**Small molecules in gastrocnemius muscle of young (8-week-old) saline-injected male mice (rows 1–223 of 447)**

Gastrocnemius muscle was collected from 8-week-old male mice injected with saline, the young controls in a study of pancreatic cancer-associated muscle wasting. Methanol extracts were analysed by reversed-phase liquid chromatography-mass spectrometry in positive ion mode, with conditions suited to polar, early-eluting metabolites.

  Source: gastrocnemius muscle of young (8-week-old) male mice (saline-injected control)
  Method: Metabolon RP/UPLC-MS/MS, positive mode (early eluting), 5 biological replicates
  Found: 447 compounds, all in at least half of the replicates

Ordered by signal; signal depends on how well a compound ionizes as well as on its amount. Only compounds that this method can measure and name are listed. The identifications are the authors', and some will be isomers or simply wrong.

| rank | name |
| --- | --- |
| 1 | Creatine |
| 2 | Lactic acid |
| 3 | Anserine |
| 4 | Carnosine |
| 5 | Stearic acid |
| 6 | Alanine |
| 7 | Glutamine |
| 8 | Palmitic acid |
| 9 | PC 16:0/22:6 |
| 10 | Taurine |
| 11 | PC 16:0/18:2 |
| 12 | PC 16:0/20:4 |
| 13 | CAR 2:0 |
| 14 | Glutamic acid |
| 15 | PC 16:0/18:1 |
| 16 | Creatinine |
| 17 | Succinic acid |
| 18 | Carnitine |
| 19 | Linoleic acid |
| 20 | Lysine |
| 21 | Oleic acid or Vaccenic acid |
| 22 | Valine |
| 23 | IMP |
| 24 | Arginine |
| 25 | Hydroxyproline |
| 26 | PC 18:0/22:6 |
| 27 | Choline |
| 28 | Leucine |
| 29 | Betaine |
| 30 | N,N,N-Trimethyl-alanylproline betaine |
| 31 | Isoleucine |
| 32 | Nicotinamide |
| 33 | Threonine |
| 34 | PC 16:0/16:1 (tentative) |
| 35 | Methionine |
| 36 | Phenylalanine |
| 37 | PC 16:0/16:0 |
| 38 | Citrulline |
| 39 | SM 18:1;O2/18:0 |
| 40 | 5-Aminovaleric acid betaine |
| 41 | Malic acid |
| 42 | PE 18:0/22:6 (tentative) |
| 43 | CAR 16:0 |
| 44 | Urea |
| 45 | PC 18:0/18:2 (tentative) |
| 46 | CAR 18:1 |
| 47 | PE 16:0/22:6 (tentative) |
| 48 | Glycerol 3-phosphate |
| 49 | Glyceric acid |
| 50 | CAR 18:2 (tentative) |
| 51 | PC 16:0/20:3 (tentative) |
| 52 | PC 14:0/16:0 |
| 53 | Glutathione |
| 54 | Glucose |
| 55 | SM 34:1;O2 |
| 56 | PC 18:2/20:4 (tentative) |
| 57 | Asparagine |
| 58 | PC 18:1/18:2 (tentative) |
| 59 | DHA |
| 60 | Aspartic acid |
| 61 | Citric acid |
| 62 | PC 18:2/18:2 |
| 63 | Glycerophosphocholine |
| 64 | Arachidonic acid |
| 65 | Stachydrine |
| 66 | Fumaric acid |
| 67 | Deoxycarnitine |
| 68 | PC 18:1/22:6 (tentative) |
| 69 | Inosine |
| 70 | PE 18:1/22:6 (tentative) |
| 71 | NAD+ |
| 72 | Threonic acid |
| 73 | Myristic acid |
| 74 | Ornithine |
| 75 | Palmitoleic acid |
| 76 | CAR 18:0 |
| 77 | N6,N6,N6-Trimethyllysine |
| 78 | beta-Alanine |
| 79 | PC 18:0/18:1 |
| 80 | Tryptophan |
| 81 | Glutamic acid 5-methyl ester |
| 82 | CAR 16:1 (tentative) |
| 83 | Cer 18:1;O2/18:0 (tentative) |
| 84 | LPC 18:0 |
| 85 | CAR 4:0 |
| 86 | Ergothioneine |
| 87 | PC 18:1_18:1 |
| 88 | CAR 14:0 |
| 89 | PE 18:0/20:4 |
| 90 | Pantothenic acid |
| 91 | AMP |
| 92 | SM 18:1;O2/24:1 or SM 18:2;O2/24:0 (tentative) |
| 93 | Trigonelline |
| 94 | N-Acetylaspartic acid |
| 95 | Ascorbic acid |
| 96 | CAR 4:0;OH |
| 97 | PC 14:0/20:4 (tentative) |
| 98 | Phosphocholine |
| 99 | Sucrose |
| 100 | FA 22:5 |
| 101 | Pyruvic acid |
| 102 | FA 17:0 |
| 103 | PC 18:2/18:3 (tentative) |
| 104 | Adenosine |
| 105 | FA 20:1 |
| 106 | FA 18:3 |
| 107 | Tyrosine |
| 108 | FA 20:0 |
| 109 | CAR 3:0 |
| 110 | Histidine |
| 111 | Citraconic acid or Glutaconic acid |
| 112 | myo-Inositol |
| 113 | PE 18:1/20:4 (tentative) |
| 114 | Histamine |
| 115 | Pentadecanoic acid |
| 116 | Pyroglutamic acid |
| 117 | MG 16:0 |
| 118 | Dimethylglycine |
| 119 | CAR 20:2 (tentative) |
| 120 | FA 20:3 |
| 121 | CAR 14:1 (tentative) |
| 122 | Urocanic acid |
| 123 | N6-Methyllysine |
| 124 | CAR 20:1 (tentative) |
| 125 | Allantoin |
| 126 | PE 18:0/18:2 (tentative) |
| 127 | 2-Hydroxyisovaleric acid |
| 128 | PE 16:0/20:4 (tentative) |
| 129 | Homostachydrine (tentative) |
| 130 | 2-Oxoglutaric acid |
| 131 | PE P-16:0/20:4 (tentative) |
| 132 | 3-Hydroxyisovalerylcarnitine |
| 133 | N,N-Dimethyl-Pro-Pro |
| 134 | SM 42:3;O2 (tentative) |
| 135 | Sulfate (tentative) |
| 136 | PS 18:0_18:1 |
| 137 | PG 16:0_18:1 |
| 138 | PC 16:0/18:0 |
| 139 | CAR 18:3 (tentative) |
| 140 | Methylphosphate |
| 141 | PE 16:0/18:2 |
| 142 | LPC 18:2 |
| 143 | SM 18:1;O2/18:1 or SM 18:2;O2/18:0 |
| 144 | CAR 18:1;OH |
| 145 | Methyl glucopyranoside |
| 146 | Stearoyl ethanolamide |
| 147 | CAR 16:0;OH |
| 148 | Cysteine |
| 149 | Palmitoyl ethanolamide |
| 150 | FA 20:2 |
| 151 | CAR 12:0 |
| 152 | MG 18:1 |
| 153 | PC 16:0/18:3 (tentative) |
| 154 | GMP |
| 155 | 3-Methyl-2-oxobutanoic acid |
| 156 | Erythronic acid (tentative) |
| 157 | PE 18:1/18:2 (tentative) |
| 158 | FA 22:4 |
| 159 | Cytidine |
| 160 | Methionine sulfoxide |
| 161 | PE P-16:0/18:1 (tentative) |
| 162 | CAR 20:4 |
| 163 | PI 18:0/20:4 |
| 164 | LPC 18:1 |
| 165 | N1-Methyl-4-pyridone-3-carboxamide |
| 166 | Hypoxanthine |
| 167 | Methylmalonic acid |
| 168 | PC P-16:0/20:4 (tentative) |
| 169 | PC 16:1/18:3 (tentative) |
| 170 | N-Acetylserine |
| 171 | DG 16:0_22:6 (tentative) |
| 172 | LPE 18:0 |
| 173 | SM 38:1;O2 (tentative) |
| 174 | CMP |
| 175 | 5'-Methylthioadenosine |
| 176 | Oleoyl ethanolamide |
| 177 | PS 18:0/20:4 |
| 178 | Guanosine |
| 179 | 3-Hydroxybutyric acid |
| 180 | SM 35:1;O2 |
| 181 | PC P-16:0/18:2 (tentative) |
| 182 | 3-Ureidopropionic acid |
| 183 | Phosphocreatine |
| 184 | N-Methyl-GABA |
| 185 | N,N-Dimethylalanine |
| 186 | Spermidine |
| 187 | Hippuric acid |
| 188 | Galactonic acid |
| 189 | PE 16:0/18:1 |
| 190 | Phenol sulfate |
| 191 | PS 18:0_18:2 |
| 192 | PC P-16:0/16:0 (tentative) |
| 193 | PE P-18:0/20:4 (tentative) |
| 194 | Guanidoacetic acid |
| 195 | Cer 18:1;O2/16:0 |
| 196 | SM 18:2;O2/16:0 or SM 18:1;O2/16:1 (tentative) |
| 197 | Trimethylamine N-oxide |
| 198 | Nonadecanoic acid |
| 199 | Dihydroxyacetone phosphate |
| 200 | CAR 6:0 |
| 201 | 1,5-Anhydroglucitol |
| 202 | CAR 10:0 |
| 203 | FA 17:1 |
| 204 | LPC 0:0/16:0 (tentative) |
| 205 | CAR 20:3 (tentative) |
| 206 | CAR 17:0 (tentative) |
| 207 | 3-Hydroxy-3-methylglutaric acid |
| 208 | Catechol sulfate |
| 209 | DG 18:2_22:6 (tentative) |
| 210 | FA 14:1 |
| 211 | 2-Hydroxybutyric acid or 2-Hydroxyisobutyric acid |
| 212 | Succinylcarnitine |
| 213 | LPE 16:0 |
| 214 | NADH |
| 215 | LPI 18:0 |
| 216 | PI 18:1/20:4 (tentative) |
| 217 | Itaconic acid |
| 218 | PE P-18:0/18:1 |
| 219 | MG 22:6 |
| 220 | Taurocholic acid |
| 221 | N-Acetylthreonine |
| 222 | 4-Guanidinobutanoic acid |
| 223 | Indoxyl sulfate |

The top of the list is typical of skeletal muscle: creatine, lactic acid, carnosine and anserine, with alanine, glutamine and taurine close behind. Hydroxyproline, a collagen breakdown product, ranks fairly high, in keeping with ongoing connective tissue turnover in young, growing animals.